Metabolites identified in raw beef (Bos taurus) by LC-MS/MS

A raw beef product was extracted with ethanol using a general food metabolomics method, and analysed by reverse-phase liquid chromatography with positive-mode tandem mass spectrometry. Compounds were named by matching fragmentation spectra to reference libraries, so only a fraction of the meat's small molecules appear.

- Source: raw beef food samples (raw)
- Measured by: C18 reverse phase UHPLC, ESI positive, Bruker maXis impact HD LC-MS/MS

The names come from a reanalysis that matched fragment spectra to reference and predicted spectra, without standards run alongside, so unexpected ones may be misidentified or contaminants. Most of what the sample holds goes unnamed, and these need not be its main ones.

- Carnosine
- Cholic acid
- Glu-Tyr
- Histidine
- Lumichrome
- Riboflavin
- Tryptophan
- Tyrosine
- Tyrosyl-proline

Carnosine, a histidine-containing dipeptide abundant in skeletal muscle, appears alongside histidine and aromatic amino acids. Riboflavin and its light-breakdown product lumichrome are both present. The identifications come from a single sample of an unspecified beef item, and the bile acid cholic acid may reflect the particular cut or offal used.